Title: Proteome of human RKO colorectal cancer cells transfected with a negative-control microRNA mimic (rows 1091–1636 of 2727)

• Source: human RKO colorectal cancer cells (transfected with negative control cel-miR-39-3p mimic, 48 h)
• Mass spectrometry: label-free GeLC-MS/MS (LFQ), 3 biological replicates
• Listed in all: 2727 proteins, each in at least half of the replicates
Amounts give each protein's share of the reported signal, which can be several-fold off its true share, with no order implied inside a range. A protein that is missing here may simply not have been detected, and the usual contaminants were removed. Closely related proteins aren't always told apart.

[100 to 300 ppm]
• CNOT1 (CCR4-NOT transcription complex subunit 1)
• COPS2 (COP9 signalosome complex subunit 2)
• DDX39A (ATP-dependent RNA helicase DDX39A)
• ESD (S-formylglutathione hydrolase)
• HMGB3 (High mobility group protein B3)
• LRRFIP1 (Leucine-rich repeat flightless-interacting protein 1)
• OCIAD1 (OCIA domain-containing protein 1)
• SRPK1/SRPK3 (SRSF protein kinase 1)
• THOP1 (Thimet oligopeptidase)
• XPO7 (Exportin-7)

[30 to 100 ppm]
• AAMP (Angio-associated migratory cell protein)
• AASDHPPT (L-aminoadipate-semialdehyde dehydrogenase-phosphopantetheinyl transferase)
• ABCF1 (ATP-binding cassette sub-family F member 1)
• ABHD10 (Palmitoyl-protein thioesterase ABHD10, mitochondrial)
• ACACA/ACACB (Acetyl-CoA carboxylase 1)
• ACOT1/ACOT2 (Acyl-coenzyme A thioesterase 1)
• ACOT9 (Acyl-coenzyme A thioesterase 9, mitochondrial)
• ACOX1 (Peroxisomal acyl-coenzyme A oxidase 1)
• ACP1 (Low molecular weight phosphotyrosine protein phosphatase)
• ACSL1 (Long-chain-fatty-acid--CoA ligase 1)
• ACSL3 (Fatty acid CoA ligase Acsl3)
• ACTL6A/ACTL6B (Actin-like protein 6A)
• ADISSP (Adipose-secreted signaling protein)
• ADK (Adenosine kinase)
• ADNP (Activity-dependent neuroprotector homeobox protein)
• ADRM1 (Proteasomal ubiquitin receptor ADRM1)
• ADSS2/ADSS1 (Adenylosuccinate synthetase isozyme 2)
• AHCYL1/AHCYL2 (S-adenosylhomocysteine hydrolase-like protein 1)
• AIMP2 (Aminoacyl tRNA synthase complex-interacting multifunctional protein 2)
• AIP (AH receptor-interacting protein)
• ANP32E (Acidic leucine-rich nuclear phosphoprotein 32 family member E)
• AP1B1 (AP-1 complex subunit beta-1)
• AP1G1 (AP-1 complex subunit gamma-1)
• AP2A1 (AP-2 complex subunit alpha-1)
• AP3D1 (AP-3 complex subunit delta-1)
• ARFGAP1 (ADP-ribosylation factor GTPase-activating protein 1)
• ARFIP1 (Arfaptin-1)
• ARHGEF1 (Rho guanine nucleotide exchange factor 1)
• ARHGEF2 (Rho guanine nucleotide exchange factor 2)
• ARL6IP1 (ADP-ribosylation factor-like protein 6-interacting protein 1)
• ARL8B (ADP-ribosylation factor-like protein 8B)
• ARPC1A (Actin-related protein 2/3 complex subunit 1A)
• ARPC5L (Actin-related protein 2/3 complex subunit 5-like protein)
• ASPH (Aspartyl/asparaginyl beta-hydroxylase)
• ATL2/ATL1 (Atlastin-2)
• ATL3 (Atlastin-3)
• ATP5MG (ATP synthase F(0) complex subunit g, mitochondrial)
• ATP6V1C1 (V-type proton ATPase subunit C 1)
• ATP6V1E1/ATP6V1E2 (V-type proton ATPase subunit E 1)
• ATXN10 (Ataxin-10)
• BANF1 (Barrier-to-autointegration factor)
• BAX (Apoptosis regulator BAX)
• BCAT2 (Branched-chain-amino-acid aminotransferase, mitochondrial)
• BDH1 (D-beta-hydroxybutyrate dehydrogenase, mitochondrial)
• BIRC6 (Dual E2 ubiquitin-conjugating enzyme/E3 ubiquitin-protein ligase BIRC6)
• BLMH (Bleomycin hydrolase)
• BMS1 (Ribosome biogenesis protein BMS1 homolog)
• BOP1 (Ribosome biogenesis protein BOP1)
• BYSL (Bystin)
• BZW2 (eIF5-mimic protein 1)
• C9orf78 (Splicing factor C9orf78)
• CA2 (Carbonic anhydrase 2)
• CAB39/CAB39L (Calcium-binding protein 39)
• CAPZA2 (F-actin-capping protein subunit alpha-2)
• CARM1 (Histone-arginine methyltransferase CARM1)
• CARS1 (Cysteine--tRNA ligase, cytoplasmic)
• CBR3 (Carbonyl reductase [NADPH] 3)
• CBX5 (Chromobox protein homolog 5)
• CC2D1A (Coiled-coil and C2 domain-containing protein 1A)
• CCAR1 (Cell division cycle and apoptosis regulator protein 1)
• CCN1 (CCN family member 1)
• CD274 (Programmed cell death 1 ligand 1)
• CD2AP (CD2-associated protein)
• CD44 (CD44 antigen)
• CD9 (CD9 antigen)
• CDC123 (Translation initiation factor eIF2 assembly protein)
• CDK2 (Cyclin-dependent kinase 2)
• CEBPZ (CCAAT/enhancer-binding protein zeta)
• CELF1/CELF2 (CUGBP Elav-like family member 1)
• CHCHD2/CHCHD2P9 (Coiled-coil-helix-coiled-coil-helix domain-containing protein 2)
• CHD1 (Chromodomain-helicase-DNA-binding protein 1)
• CHERP (Calcium homeostasis endoplasmic reticulum protein)
• CHTOP (Chromatin target of PRMT1 protein)
• CLIC4 (Chloride intracellular channel protein 4)
• CLNS1A (Methylosome subunit pICln)
• CLPB (Mitochondrial disaggregase)
• CLPP (ATP-dependent Clp protease proteolytic subunit, mitochondrial)
• CNP (2',3'-cyclic-nucleotide 3'-phosphodiesterase)
• COPS3 (COP9 signalosome complex subunit 3)
• COPS5 (COP9 signalosome complex subunit 5)
• COPS7A (COP9 signalosome complex subunit 7a)
• COPS8 (COP9 signalosome complex subunit 8)
• COPZ1 (Coatomer subunit zeta-1)
• COTL1 (Coactosin-like protein)
• COX6C (Cytochrome c oxidase subunit 6C)
• CPSF1 (Cleavage and polyadenylation specificity factor subunit 1)
• CPSF3 (Cleavage and polyadenylation specificity factor subunit 3)
• CPSF7 (Cleavage and polyadenylation specificity factor subunit 7)
• CRK (Adapter molecule crk)
• CRNKL1 (Crooked neck-like protein 1)
• CRTAP (Cartilage-associated protein)
• CSK/MATK (Tyrosine-protein kinase CSK)
• CSNK1A1/CSNK1A1L (Casein kinase I isoform alpha)
• CSNK2A2 (Casein kinase II subunit alpha')
• CSNK2B (Casein kinase II subunit beta)
• CSTF1 (Cleavage stimulation factor subunit 1)
• CTBP1 (C-terminal-binding protein 1)
• CTNNA1/CTNNA2 (Catenin alpha-1)
• CTNNBL1 (Beta-catenin-like protein 1)
• CTSB (Cathepsin B)
• CUL2 (Cullin-2)
• CUL4B (Cullin-4B)
• CYP51A1 (Lanosterol 14-alpha demethylase)
• DAP3 (Small ribosomal subunit protein mS29)
• DBI (Acyl-CoA-binding protein)
• DCAF13 (DDB1- and CUL4-associated factor 13)
• DCPS (m7GpppX diphosphatase)
• DCTPP1 (dCTP pyrophosphatase 1)
• DDAH1 (N(G),N(G)-dimethylarginine dimethylaminohydrolase 1)
• DDI2 (Protein DDI1 homolog 2)
• DDRGK1 (DDRGK domain-containing protein 1)
• DDX10 (Probable ATP-dependent RNA helicase DDX10)
• DDX23 (Probable ATP-dependent RNA helicase DDX23)
• DDX27 (Probable ATP-dependent RNA helicase DDX27)
• DDX47 (Probable ATP-dependent RNA helicase DDX47)
• DDX50 (ATP-dependent RNA helicase DDX50)
• DDX54 (ATP-dependent RNA helicase DDX54)
• DDX56 (Probable ATP-dependent RNA helicase DDX56)
• DENR (Density-regulated protein)
• DHCR24 (Delta(24)-sterol reductase)
• DHRS7 (Dehydrogenase/reductase SDR family member 7)
• DIABLO (Diablo IAP-binding mitochondrial protein)
• DLAT (Dihydrolipoyllysine-residue acetyltransferase component of pyruvate dehydrogenase complex, mitochondrial)
• DNAJA3 (DnaJ homolog subfamily A member 3, mitochondrial)
• DNAJC3 (DnaJ homolog subfamily C member 3)
• DNAJC9 (DnaJ homolog subfamily C member 9)
• DNPH1 (5-hydroxymethyl-dUMP N-hydrolase)
• DNTTIP2 (Deoxynucleotidyltransferase terminal-interacting protein 2)
• DPM1 (Dolichol-phosphate mannosyltransferase subunit 1)
• DPM3 (Dolichol-phosphate mannosyltransferase subunit 3)
• DTD1 (D-aminoacyl-tRNA deacylase 1)
• DYNC1LI1 (Cytoplasmic dynein 1 light intermediate chain 1)
• DYNC1LI2 (Cytoplasmic dynein 1 light intermediate chain 2)
• ECHDC1 (Ethylmalonyl-CoA decarboxylase)
• EEF1A2 (Elongation factor 1-alpha 2)
• EFL1 (Elongation factor-like GTPase 1)
• EHD4 (EH domain-containing protein 4)
• EIF2AK2 (Interferon-induced, double-stranded RNA-activated protein kinase)
• EIF2B2 (Translation initiation factor eIF2B subunit beta)
• EIF3J (Eukaryotic translation initiation factor 3 subunit J)
• EIF4A2 (Eukaryotic initiation factor 4A-II)
• ELP1 (Elongator complex protein 1)
• EMG1 (Ribosomal RNA small subunit methyltransferase NEP1)
• EML4 (Echinoderm microtubule-associated protein-like 4)
• ERLIN2 (Erlin-2)
• ETHE1 (Persulfide dioxygenase ETHE1, mitochondrial)
• EXOC4 (Exocyst complex component 4)
• EXOC7 (Exocyst complex component 7)
• EXOSC2 (Exosome complex component RRP4)
• EXOSC4 (Exosome complex component RRP41)
• EXOSC6 (Exosome complex component MTR3)
• EXOSC7 (Exosome complex component RRP42)
• FAF2 (FAS-associated factor 2)
• FAM162A (Protein FAM162A)
• FAM91A1/LINC00869 (Protein FAM91A1)
• FDFT1 (Squalene synthase)
• FDXR (NADPH:adrenodoxin oxidoreductase, mitochondrial)
• FKBP11 (Peptidyl-prolyl cis-trans isomerase FKBP11)
• FKBP5 (Peptidyl-prolyl cis-trans isomerase FKBP5)
• FLOT1 (Flotillin-1)
• FLOT2 (Flotillin-2)
• FXR2 (RNA-binding protein FXR2)
• GALE (UDP-glucose 4-epimerase)
• GATAD2A (Transcriptional repressor p66-alpha)
• GBE1 (1,4-alpha-glucan-branching enzyme)
• GFM1 (Elongation factor G, mitochondrial)
• GFUS (GDP-L-fucose synthase)
• GLG1 (Golgi apparatus protein 1)
• GMPR2 (GMP reductase 2)
• GNAI3 (Guanine nucleotide-binding protein G(i) subunit alpha-3)
• GNL2 (Nucleolar GTP-binding protein 2)
• GORASP2 (Golgi reassembly-stacking protein 2)
• GRB2 (Growth factor receptor-bound protein 2)
• GRHPR (Glyoxylate reductase/hydroxypyruvate reductase)
• GSTK1 (Glutathione S-transferase kappa 1)
• GSTM1/GSTM4 (Glutathione S-transferase Mu 1)
• GTF2F1 (General transcription factor IIF subunit 1)
• GTF2F2 (General transcription factor IIF subunit 2)
• GTF3C4 (General transcription factor 3C polypeptide 4)
• GTF3C5 (General transcription factor 3C polypeptide 5)
• GYS1 (Glycogen [starch] synthase, muscle)
• H1-0 (Histone H1.0)
• HACD3 (Very-long-chain (3R)-3-hydroxyacyl-CoA dehydratase 3)
• HADH (Hydroxyacyl-coenzyme A dehydrogenase, mitochondrial)
• HBS1L (HBS1-like protein)
• HDAC1 (Histone deacetylase 1)
• HDGFL2/HDGFL3 (Hepatoma-derived growth factor-related protein 2)
• HDHD5 (Haloacid dehalogenase-like hydrolase domain-containing 5)
• HEATR1 (HEAT repeat-containing protein 1)
• HECTD1 (E3 ubiquitin-protein ligase HECTD1)
• HELLS (Lymphoid-specific helicase)
• HGS (Hepatocyte growth factor-regulated tyrosine kinase substrate)
• HLA-C (HLA class I histocompatibility antigen, C alpha chain)
• HM13 (Signal peptide peptidase)
• HMGCS1/HMGCS2 (Hydroxymethylglutaryl-CoA synthase, cytoplasmic)
• HSDL2 (Hydroxysteroid dehydrogenase-like protein 2)
• HSPA14 (Heat shock 70 kDa protein 14)
• HSPBP1 (Hsp70-binding protein 1)
• IARS2 (Isoleucine--tRNA ligase, mitochondrial)
• IDH2 (Isocitrate dehydrogenase [NADP], mitochondrial)
• IGBP1 (Immunoglobulin-binding protein 1)
• IGF2BP3 (Insulin-like growth factor 2 mRNA-binding protein 3)
• IK (Protein Red)
• ISG15 (Ubiquitin-like protein ISG15)
• IST1 (IST1 homolog)
• ITPR3 (Inositol 1,4,5-trisphosphate-gated calcium channel ITPR3)
• JPT2 (Jupiter microtubule associated homolog 2)
• JUN/JUND (Transcription factor Jun)
• KIF11 (Kinesin-like protein KIF11)
• KIF2A/KIF2B (Kinesin-like protein KIF2A)
• KPNA3 (Importin subunit alpha-4)
• KPNA4 (Importin subunit alpha-3)
• KPNA6/KPNA5 (Importin subunit alpha-7)
• KRR1 (KRR1 small subunit processome component homolog)
• LBR (Delta(14)-sterol reductase LBR)
• LGALS3 (Galectin-3)
• LMAN1 (Protein ERGIC-53)
• LUC7L3 (Luc7-like protein 3)
• LUZP1 (Leucine zipper protein 1)
• LYPLA1 (Acyl-protein thioesterase 1)
• M6PR (Cation-dependent mannose-6-phosphate receptor)
• MACF1 (Microtubule-actin cross-linking factor 1, isoforms 1/2/3/4/5)
• MACROH2A2 (Core histone macro-H2A.2)
• MAP2K1 (Dual specificity mitogen-activated protein kinase kinase 1)
• MAP2K3 (Dual specificity mitogen-activated protein kinase kinase 3)
• MAPK14 (Mitogen-activated protein kinase 14)
• MBNL1/MBNL3 (Muscleblind-like protein 1)
• MCCC2 (Methylcrotonoyl-CoA carboxylase beta chain, mitochondrial)
• MCMBP (Mini-chromosome maintenance complex-binding protein)
• MESD (LRP chaperone MESD)
• MGST1 (Microsomal glutathione S-transferase 1)
• MIPEP (Mitochondrial intermediate peptidase)
• MLEC (Malectin)
• MOB1A/MOB1B (MOB kinase activator 1A)
• MOGS (Mannosyl-oligosaccharide glucosidase)
• MPHOSPH10 (U3 small nucleolar ribonucleoprotein protein MPP10)
• MPST (3-mercaptopyruvate sulfurtransferase)
• MRPL12 (Large ribosomal subunit protein bL12m)
• MRPL15 (Large ribosomal subunit protein uL15m)
• MRPL3 (Large ribosomal subunit protein uL3m)
• MRPL37 (Large ribosomal subunit protein mL37)
• MRPS22 (Small ribosomal subunit protein mS22)
• MRPS23 (Small ribosomal subunit protein mS23)
• MRPS27 (Small ribosomal subunit protein mS27)
• MRPS7 (Small ribosomal subunit protein uS7m)
• MRPS9 (Small ribosomal subunit protein uS9m)
• MRRF (Ribosome-recycling factor, mitochondrial)
• MSH2 (DNA mismatch repair protein Msh2)
• MSH6 (DNA mismatch repair protein Msh6)
• MT-CO2 (Cytochrome c oxidase subunit 2)
• MTHFD2 (Bifunctional methylenetetrahydrofolate dehydrogenase/cyclohydrolase, mitochondrial)
• MXRA7 (Matrix-remodeling-associated protein 7)
• NAE1 (NEDD8-activating enzyme E1 regulatory subunit)
• NAPRT (Nicotinate phosphoribosyltransferase)
• NAXE (NAD(P)H-hydrate epimerase)
• NCAPG (Condensin complex subunit 3)
• NCAPH (Condensin complex subunit 2)
• NCKAP1 (Nck-associated protein 1)
• NCOA5 (Nuclear receptor coactivator 5)
• NDUFAF2 (NADH dehydrogenase [ubiquinone] 1 alpha subcomplex assembly factor 2)
• NDUFB10 (NADH dehydrogenase [ubiquinone] 1 beta subcomplex subunit 10)
• NDUFS2 (NADH dehydrogenase [ubiquinone] iron-sulfur protein 2, mitochondrial)
• NDUFS3 (NADH dehydrogenase [ubiquinone] iron-sulfur protein 3, mitochondrial)
• NDUFV1 (NADH dehydrogenase [ubiquinone] flavoprotein 1, mitochondrial)
• NEDD8 (Ubiquitin-like protein NEDD8)
• NELFA (Negative elongation factor A)
• NELFB (Negative elongation factor B)
• NFKB1 (Nuclear factor NF-kappa-B p105 subunit)
• NIFK (MKI67 FHA domain-interacting nucleolar phosphoprotein)
• NIP7 (60S ribosome subunit biogenesis protein NIP7 homolog)
• NIT2 (Omega-amidase NIT2)
• NLN (Neurolysin, mitochondrial)
• NOB1 (RNA-binding protein NOB1)
• NOC3L (Nucleolar complex protein 3 homolog)
• NOC4L (Nucleolar complex protein 4 homolog)
• NOL6 (Nucleolar protein 6)
• NOMO1 (BOS complex subunit NOMO1)
• NOP14 (Nucleolar protein 14)
• NOP16 (Nucleolar protein 16)
• NPLOC4 (Nuclear protein localization protein 4 homolog)
• NPM3 (Nucleoplasmin-3)
• NQO2 (Ribosyldihydronicotinamide dehydrogenase [quinone])
• NRDC (Nardilysin)
• NSDHL (Sterol-4-alpha-carboxylate 3-dehydrogenase, decarboxylating)
• NTMT1 (N-terminal Xaa-Pro-Lys N-methyltransferase 1)
• NUCB1 (Nucleobindin-1)
• NUFIP2 (FMR1-interacting protein NUFIP2)
• NUP107 (Nuclear pore complex protein Nup107)
• NUP133 (Nuclear pore complex protein Nup133)
• NUP153 (Nuclear pore complex protein Nup153)
• NUP188 (Nucleoporin NUP188)
• NUP210 (Nuclear pore membrane glycoprotein 210)
• NUP54 (Nucleoporin p54)
• NUP98 (Nuclear pore complex protein Nup98-Nup96)
• NXF1 (Nuclear RNA export factor 1)
• OCIAD2 (OCIA domain-containing protein 2)
• OGA (Protein O-GlcNAcase)
• OGFR (Opioid growth factor receptor)
• OGT (UDP-N-acetylglucosamine--peptide N-acetylglucosaminyltransferase 110 kDa subunit)
• OSBPL8/OSBPL5 (Oxysterol-binding protein-related protein 8)
• OXA1L (Mitochondrial inner membrane protein OXA1L)
• P4HA1 (Prolyl 4-hydroxylase subunit alpha-1)
• PABPN1/BCL2L2/PABPN1L (Polyadenylate-binding protein 2)
• PACSIN2 (Protein kinase C and casein kinase substrate in neurons protein 2)
• PAFAH1B2 (Platelet-activating factor acetylhydrolase IB subunit alpha2)
• PDCD10 (Programmed cell death protein 10)
• PDCD6 (Programmed cell death protein 6)
• PDLIM5 (PDZ and LIM domain protein 5)
• PDS5A (Sister chromatid cohesion protein PDS5 homolog A)
• PDS5B (Sister chromatid cohesion protein PDS5 homolog B)
• PDXDC1/PDXDC2P (Pyridoxal-dependent decarboxylase domain-containing protein 1)
• PDXK (Pyridoxal kinase)
• PEA15 (Astrocytic phosphoprotein PEA-15)
• PEPD (Xaa-Pro dipeptidase)
• PFDN1 (Prefoldin subunit 1)
• PFDN5 (Prefoldin subunit 5)
• PFDN6 (Prefoldin subunit 6)
• PFKL (ATP-dependent 6-phosphofructokinase, liver type)
• PGLS (6-phosphogluconolactonase)
• PGM1 (Phosphoglucomutase-1)
• PGM3 (Phosphoacetylglucosamine mutase)
• PGRMC2 (Membrane-associated progesterone receptor component 2)
• PIK3R4 (Phosphoinositide 3-kinase regulatory subunit 4)
• PITRM1 (Presequence protease, mitochondrial)
• PLAA (Phospholipase A-2-activating protein)
• PLAUR (Urokinase plasminogen activator surface receptor)
• PLOD1 (Procollagen-lysine,2-oxoglutarate 5-dioxygenase 1)
• PLOD3 (Multifunctional procollagen lysine hydroxylase and glycosyltransferase LH3)
• PLPBP (Pyridoxal phosphate homeostasis protein)
• PLRG1 (Pleiotropic regulator 1)
• PNO1 (RNA-binding protein PNO1)
• POLA1 (DNA polymerase alpha catalytic subunit)
• POLDIP2 (Polymerase delta-interacting protein 2)
• POLDIP3 (Polymerase delta-interacting protein 3)
• POLR1A (DNA-directed RNA polymerase I subunit RPA1)
• POLR1C (DNA-directed RNA polymerases I and III subunit RPAC1)
• PPA2 (Inorganic pyrophosphatase 2, mitochondrial)
• PPFIBP1/PPFIBP2 (Liprin-beta-1)
• PPHLN1 (Periphilin-1)
• PPIF (Peptidyl-prolyl cis-trans isomerase F, mitochondrial)
• PPIH (Peptidyl-prolyl cis-trans isomerase H)
• PPIL1 (Peptidyl-prolyl cis-trans isomerase-like 1)
• PPME1 (Protein phosphatase methylesterase 1)
• PPP1CB (Serine/threonine-protein phosphatase PP1-beta catalytic subunit)
• PPP1R12A/PPP1R12B (Protein phosphatase 1 regulatory subunit 12A)
• PPP1R18 (Phostensin)
• PPP1R8 (Nuclear inhibitor of protein phosphatase 1)
• PPP4R2 (Serine/threonine-protein phosphatase 4 regulatory subunit 2)
• PPP5C (Serine/threonine-protein phosphatase 5)
• PPP6C (Serine/threonine-protein phosphatase 6 catalytic subunit)
• PREP (Prolyl endopeptidase)
• PRKAR1A (cAMP-dependent protein kinase type I-alpha regulatory subunit)
• PRKAR2A (cAMP-dependent protein kinase type II-alpha regulatory subunit)
• PRKRA (Interferon-inducible double-stranded RNA-dependent protein kinase activator A)
• PRPF3 (U4/U6 small nuclear ribonucleoprotein Prp3)
• PRPF31 (U4/U6 small nuclear ribonucleoprotein Prp31)
• PRPSAP2 (Phosphoribosyl pyrophosphate synthase-associated protein 2)
• PRRC2C (Protein PRRC2C)
• PSMB7 (Proteasome subunit beta type-7)
• PSMD9 (26S proteasome non-ATPase regulatory subunit 9)
• PSMG2 (Proteasome assembly chaperone 2)
• PTBP3 (Polypyrimidine tract-binding protein 3)
• PTGES2 (Prostaglandin E synthase 2)
• PTGR1 (Prostaglandin reductase 1)
• PTK2 (Focal adhesion kinase 1)
• PTPN11 (Tyrosine-protein phosphatase non-receptor type 11)
• PUM1 (Pumilio homolog 1)
• PUS7 (Pseudouridylate synthase 7 homolog)
• PWP2 (Periodic tryptophan protein 2 homolog)
• PXN (Paxillin)
• PYCR2 (Pyrroline-5-carboxylate reductase 2)
• PYCR3 (Pyrroline-5-carboxylate reductase 3)
• QDPR (Dihydropteridine reductase)
• RAB10 (Ras-related protein Rab-10)
• RAB18 (Ras-related protein Rab-18)
• RAB21 (Ras-related protein Rab-21)
• RAB3GAP1 (Rab3 GTPase-activating protein catalytic subunit)
• RAB8B (Ras-related protein Rab-8B)
• RAE1 (mRNA export factor RAE1)
• RALA (Ras-related protein Ral-A)
• RANBP3 (Ran-binding protein 3)
• RAP1GDS1 (Rap1 GTPase-GDP dissociation stimulator 1)
• RBM10 (RNA-binding protein 10)
• RBM15 (RNA-binding protein 15)
• RBM17 (Splicing factor 45)
• RBM8A (RNA-binding protein 8A)
• RCL1 (RNA 3'-terminal phosphate cyclase-like protein)
• REEP5 (Receptor expression-enhancing protein 5)
• REXO2 (Oligoribonuclease, mitochondrial)
• RFC3 (Replication factor C subunit 3)
• RFC4 (Replication factor C subunit 4)
• RFC5 (Replication factor C subunit 5)
• RIC8A/RIC8B (Chaperone Ric-8A)
• RIDA (2-iminobutanoate/2-iminopropanoate deaminase)
• RIPK2 (Receptor-interacting serine/threonine-protein kinase 2)
• RMDN1 (Regulator of microtubule dynamics protein 1)
• RNF40 (E3 ubiquitin-protein ligase BRE1B)
• ROCK2 (Rho-associated protein kinase 2)
• RPA1 (Replication protein A 70 kDa DNA-binding subunit)
• RPA2 (Replication protein A 32 kDa subunit)
• RPIA (Ribose-5-phosphate isomerase)
• RPL36AL/RPL36A (Ribosomal protein eL42-like)
• RPL37A/RPL37AP8 (Large ribosomal subunit protein eL43)
• RPRD1B (Regulation of nuclear pre-mRNA domain-containing protein 1B)
• RPS27L (Ribosomal protein eS27-like)
• RPS6KA1/RPS6KA2 (Ribosomal protein S6 kinase alpha-1)
• RRP1 (Ribosomal RNA processing protein 1 homolog A)
• RRS1 (Ribosome biogenesis regulatory protein homolog)
• RTF1 (RNA polymerase-associated protein RTF1 homolog)
• S100A11 (Protein S100-A11)
• SACM1L (Phosphatidylinositol-3-phosphatase SAC1)
• SCAMP3 (Secretory carrier-associated membrane protein 3)
• SCFD1 (Sec1 family domain-containing protein 1)
• SCO1 (Protein SCO1 homolog, mitochondrial)
• SCP2 (Sterol carrier protein 2)
• SDF4 (45 kDa calcium-binding protein)
• SEC13 (Protein SEC13 homolog)
• SEC23B (Protein transport protein Sec23B)
• SEC23IP (SEC23-interacting protein)
• SEC61B (Protein transport protein Sec61 subunit beta)
• SEH1L (Nucleoporin SEH1)
• SEPHS1 (Selenide, water dikinase 1)
• SERPINB1 (Leukocyte elastase inhibitor)
• SF3A2 (Splicing factor 3A subunit 2)
• SF3B4 (Splicing factor 3B subunit 4)
• SFXN1 (Sideroflexin-1)
• SH3GL1/SH3GL2 (Endophilin-A2)
• SH3GLB1 (Endophilin-B1)
• SH3GLB2 (Endophilin-B2)
• SKIC8 (Superkiller complex protein 8)
• SLC25A11 (Mitochondrial 2-oxoglutarate/malate carrier protein)
• SLC25A24 (Mitochondrial adenyl nucleotide antiporter SLC25A24)
• SLC29A1 (Equilibrative nucleoside transporter 1)
• SLC4A2/SLC4A3 (Anion exchange protein 2)
• SLC7A5/SLC7A7 (Large neutral amino acids transporter small subunit 1)
• SLK (STE20-like serine/threonine-protein kinase)
• SLTM (SAFB-like transcription modulator)
• SNAP23 (Synaptosomal-associated protein 23)
• SNRPB2 (U2 small nuclear ribonucleoprotein B'')
• SNX1 (Sorting nexin-1)
• SNX6 (Sorting nexin-6)
• SOD2 (Superoxide dismutase [Mn], mitochondrial)
• SPCS2 (Signal peptidase complex subunit 2)
• SPOUT1 (28S rRNA (uridine-N(3))-methyltransferase)
• SPTLC1 (Serine palmitoyltransferase 1)
• SQSTM1 (Sequestosome-1)
• SRFBP1 (Serum response factor-binding protein 1)
• SRP9 (Signal recognition particle 9 kDa protein)
• SRPRA (Signal recognition particle receptor subunit alpha)
• SRRM1 (Serine/arginine repetitive matrix protein 1)
• SRSF11 (Serine/arginine-rich splicing factor 11)
• SSR1 (Translocon-associated protein subunit alpha)
• SSR4 (Translocon-associated protein subunit delta)
• STAM (Signal transducing adapter molecule 1)
• STAT1 (Signal transducer and activator of transcription 1-alpha/beta)
• STAT3 (Signal transducer and activator of transcription 3)
• STK24 (Serine/threonine-protein kinase 24)
• STT3B (Dolichyl-diphosphooligosaccharide--protein glycosyltransferase subunit STT3B)
• STUB1 (E3 ubiquitin-protein ligase CHIP)
• STX7 (Syntaxin-7)
• SUCLA2 (Succinate--CoA ligase [ADP-forming] subunit beta, mitochondrial)
• SUCLG1 (Succinate--CoA ligase [ADP/GDP-forming] subunit alpha, mitochondrial)
• SUPT5H (Transcription elongation factor SPT5)
• SURF4 (Surfeit locus protein 4)
• SURF6 (Surfeit locus protein 6)
• TAF15 (TATA-binding protein-associated factor 2N)
• TBCB (Tubulin-folding cofactor B)
• TBL3 (Transducin beta-like protein 3)
• TECR (Very-long-chain enoyl-CoA reductase)
• TFAM (Transcription factor A, mitochondrial)
• TFG (Protein TFG)
• TICAM2/TMED7 (TIR domain-containing adapter molecule 2)
• TIMM50 (Mitochondrial import inner membrane translocase subunit TIM50)
• TMEM33 (Transmembrane protein 33)
• TMEM43 (Transmembrane protein 43)
• TMOD3/TMOD1 (Tropomodulin-3)
• TMSB10 (Thymosin beta-10)
• TNKS1BP1 (182 kDa tankyrase-1-binding protein)
• TOMM22 (Mitochondrial import receptor subunit TOM22 homolog)
• TOR1AIP1 (Torsin-1A-interacting protein 1)
• TOR1AIP2 (Torsin-1A-interacting protein 2)
• TPM2 (Tropomyosin beta chain)
• TPX2 (Targeting protein for Xklp2)
• TRA2A (Transformer-2 protein homolog alpha)
• TRIP12 (E3 ubiquitin-protein ligase TRIP12)
• TRMT10C (tRNA methyltransferase 10 homolog C)
• TRMT112 (Multifunctional methyltransferase subunit TRM112-like protein)
• TRMT6 (tRNA (adenine(58)-N(1))-methyltransferase non-catalytic subunit TRM6)
• TRNT1 (CCA tRNA nucleotidyltransferase 1, mitochondrial)
• TSG101 (Tumor susceptibility gene 101 protein)
• TSR1 (Pre-rRNA-processing protein TSR1 homolog)
• TUBB3 (Tubulin beta-3 chain)
• TUBG1/TUBG2 (Tubulin gamma-1 chain)
• TXLNG (Gamma-taxilin)
• TXNDC12 (Thioredoxin domain-containing protein 12)
• TYMS (Thymidylate synthase)
• UBA2 (SUMO-activating enzyme subunit 2)
• UBAP2 (Ubiquitin-associated protein 2)
• UBE2D3/UBE2D2 (Ubiquitin-conjugating enzyme E2 D3)
• UBE2V1 (Ubiquitin-conjugating enzyme E2 variant 1)
• UBXN1 (UBX domain-containing protein 1)
• UCHL3 (Ubiquitin carboxyl-terminal hydrolase isozyme L3)
• UCHL5 (Ubiquitin carboxyl-terminal hydrolase isozyme L5)
• UCK2 (Uridine-cytidine kinase 2)
• UFD1 (Ubiquitin recognition factor in ER-associated degradation protein 1)
• UFL1 (E3 UFM1-protein ligase 1)
• UGGT1 (UDP-glucose:glycoprotein glucosyltransferase 1)
• UQCRB (Cytochrome b-c1 complex subunit 7)
• UQCRFS1/UQCRFS1P1 (Cytochrome b-c1 complex subunit Rieske, mitochondrial)
• USP39 (Ubiquitin carboxyl-terminal hydrolase 39)
• USP9X (Ubiquitin carboxyl-terminal hydrolase 9X)
• UTP14A/UTP14C (U3 small nucleolar RNA-associated protein 14 homolog A)
• UTP20 (Small subunit processome component 20 homolog)
• VBP1 (Prefoldin subunit 3)
• VPS26A (Vacuolar protein sorting-associated protein 26A)
• VPS29 (Vacuolar protein sorting-associated protein 29)
• VPS4A (Vacuolar protein sorting-associated protein 4A)
• VPS4B (Vacuolar protein sorting-associated protein 4B)
• VRK1 (Serine/threonine-protein kinase VRK1)
• VTA1 (Vacuolar protein sorting-associated protein VTA1 homolog)
• WBP11 (WW domain-binding protein 11)
• WDR12 (Ribosome biogenesis protein WDR12)
• WDR3 (WD repeat-containing protein 3)
• WDR36 (WD repeat-containing protein 36)
• WDR5 (WD repeat-containing protein 5)
• WDR77 (Methylosome protein WDR77)
• YARS2 (Tyrosine--tRNA ligase, mitochondrial)
• YBX3 (Y-box-binding protein 3)
• YTHDF2 (YTH domain-containing family protein 2)
• YTHDF3 (YTH domain-containing family protein 3)
• ZC3H14 (Zinc finger CCCH domain-containing protein 14)
• ZC3H18 (Zinc finger CCCH domain-containing protein 18)
• ZC3HAV1 (Zinc finger CCCH-type antiviral protein 1)
• ZFR (Zinc finger RNA-binding protein)
• ZNF326 (DBIRD complex subunit ZNF326)
• ZNRD2 (Protein ZNRD2)